Escherichia coli flgK Flagellar hook-associated protein 1 [P33235]

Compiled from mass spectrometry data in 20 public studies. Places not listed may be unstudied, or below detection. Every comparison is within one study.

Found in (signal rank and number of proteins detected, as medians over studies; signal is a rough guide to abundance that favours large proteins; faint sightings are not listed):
  cultured cells: no. 800 of 1900 (14 studies, middle half 490 to 1000)
  cultured cells (Escherichia coli with Piromyces finnis): no. 1000 of 1600 (1 study)
  biofilm: no. 1200 of 2100 (2 studies, 760 to 1600)

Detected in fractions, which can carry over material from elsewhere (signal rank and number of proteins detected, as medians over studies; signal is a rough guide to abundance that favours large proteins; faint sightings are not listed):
  cultured cells, extracellular vesicles: no. 5 of 750 (1 study)

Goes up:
  nitroxoline-resistant mutant M1 vs wild type [Escherichia coli ATCC 25922 grown to early stationary phase in Mueller-Hinton broth]: 3.4-fold (n=4)
  nitroxoline-resistant mutant M7 vs wild type [Escherichia coli ATCC 25922 grown to early stationary phase in Mueller-Hinton broth]: 2.4-fold (n=4)

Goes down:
  TMN vs water control [biofilms of Escherichia coli strain Ec223]: 5.2-fold (n=4)
  TMN-selected variant TMN_1 vs parental strain, both water controls [biofilms of Escherichia coli variant TMN_1 derived from strain Ec223 vs biofilms of Escherichia coli strain Ec223]: 6.6-fold (n=4)
  carbon starvation (4 h in M9 salts without carbon) vs exponential growth in LB [Escherichia coli K-12 cultures grown in LB]: 19-fold (n=2)
  stationary phase (22 h) vs exponential phase (3 h) [Escherichia coli BLR(DE3) cells grown in Luria Bertani broth]: 4.7-fold (n=5)
  tolC ybjP double deletion vs wild type, stationary phase [Escherichia coli BW25113 cells grown in Mueller Hinton broth, stationary phase]: quantified only in WT stationary (n=3)